## Proteins co-purifying with HA-tagged EIF4G3 from stationary-phase Leishmania infantum promastigotes

EIF4G3 scaffolds one of the eIF4F-like cap-binding complexes of Leishmania, linking an eIF4E partner to the eIF4A helicase and poly(A)-binding protein. Promastigotes expressing HA-tagged EIF4G3 were harvested after 96 h, in stationary phase, when translation in these parasites is reduced. Anti-HA pull-downs from cytoplasmic extracts were compared with pull-downs from untagged parental cells.

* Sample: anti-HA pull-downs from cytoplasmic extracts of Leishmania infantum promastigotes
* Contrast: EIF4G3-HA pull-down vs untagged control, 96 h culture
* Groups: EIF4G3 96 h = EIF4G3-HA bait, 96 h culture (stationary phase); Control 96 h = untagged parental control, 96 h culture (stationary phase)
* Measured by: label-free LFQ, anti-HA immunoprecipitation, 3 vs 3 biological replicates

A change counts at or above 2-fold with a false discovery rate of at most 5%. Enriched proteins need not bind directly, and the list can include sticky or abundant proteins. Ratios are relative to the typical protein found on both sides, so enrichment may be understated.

Of 76 proteins tested, 28 were enriched.

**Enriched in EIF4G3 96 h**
* LINF_010012900 (eukaryotic initiation factor 4a - putative) [LINF_010012900-T1-p1]: 11x, 3/3 agree, q=0.003
* LINF_270019000 (T-complex protein 1 - beta subunit - putative) [LINF_270019000-T1-p1]: 7.1x, 3/3 agree, q=0.009
* LINF_270019700 (KH domain containing protein - putative) [LINF_270019700-T1-p1]: 5.7x, 3/3 agree, q=0.003
* LINF_360081100 (T-complex protein 1 - theta subunit - putative) [LINF_360081100-T1-p1]: 4x, 3/3 agree, q=0.01
* LINF_330010000 (heat shock protein 83-17) [LINF_330010000-T1-p1]: 3.9x, 3/3 agree, q=0.03
* LINF_210018500 (T-complex protein 1 - delta subunit - putative) [LINF_210018500-T1-p1]: 3.1x, 3/3 agree, q=0.009

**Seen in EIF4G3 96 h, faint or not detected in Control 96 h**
* LINF_160022100 (eukaryotic translation initiation factor 4 gamma - putative) [LINF_160022100-T1-p1]: 3/3 replicates
* LINF_300009600 (eukaryotic translation initiation factor 4E - putative) [LINF_300009600-T1-p1]: 3/3 replicates
* LINF_350055900 (polyadenylate-binding protein 1) [LINF_350055900-T1-p1]: 3/3 replicates
* LINF_170011800 (RNA-binding protein - putative) [LINF_170011800-T1-p1]: 3/3 replicates
* LINF_200006100 (phosphoglycerate kinase C - glycosomal) [LINF_200006100-T1-p1]: 3/3 replicates
* LINF_300033500 (chaperonin HSP60/CNP60 - putative) [LINF_300033500-T1-p1]: 3/3 replicates
* LINF_350007500 (60S ribosomal protein L30) [LINF_350007500-T1-p1]: 3/3 replicates
* LINF_320024300 (chaperonin HSP60 - mitochondrial precursor) [LINF_320024300-T1-p1]: 3/3 replicates
* LINF_110005600 (GRIP domain containing protein - putative) [LINF_110005600-T1-p1]: 3/3 replicates
* LINF_310036600 (ADP-ribosylation factor - putative) [LINF_310036600-T1-p1]: 3/3 replicates
* LINF_040011900 (ubiquitin-conjugating enzyme E2 - putative) [LINF_040011900-T1-p1]: 3/3 replicates
* LINF_340031800 (Alba - putative) [LINF_340031800-T1-p1]: 3/3 replicates
* LINF_360069000 (Haloacid dehalogenase-like hydrolase - putative) [LINF_360069000-T1-p1]: 3/3 replicates
* LINF_130012100 (oxidoreductase-like protein) [LINF_130012100-T1-p1]: 3/3 replicates
* LINF_250030600 (AGC family serine/threonine kinase - putative) [LINF_250030600-T1-p1]: 3/3 replicates
* LINF_330025200 (thiamine biosynthesis-like protein) [LINF_330025200-T1-p1]: 3/3 replicates
* LINF_300012900 (4-methyl-5(beta-hydroxyethyl)-thiazole monophosphate synthesis protein - putative) [LINF_300012900-T1-p1]: 3/3 replicates
* LINF_330031700 (hypothetical protein - conserved) [LINF_330031700-T1-p1]: 3/3 replicates
* LINF_020008100 (Soluble NSF attachment protein - SNAP - putative) [LINF_020008100-T1-p1]: 3/3 replicates
* LINF_230005100 (hypothetical protein - conserved) [LINF_230005100-T1-p1]: 3/3 replicates
* LINF_190015300 (4-coumarate:coa ligase-like protein) [LINF_190015300-T1-p1]: 3/3 replicates
* LINF_300039100 (60S ribosomal protein L9 - putative) [LINF_300039100-T1-p1]: 3/3 replicates

eIF4a remains the most enriched partner (10.5x). The bait, a putative eIF4E and polyadenylate-binding protein 1 are detected only with the tagged protein. Several subunits of the T-complex chaperonin (beta, theta and delta) are enriched, along with a KH-domain protein and an Alba-domain protein.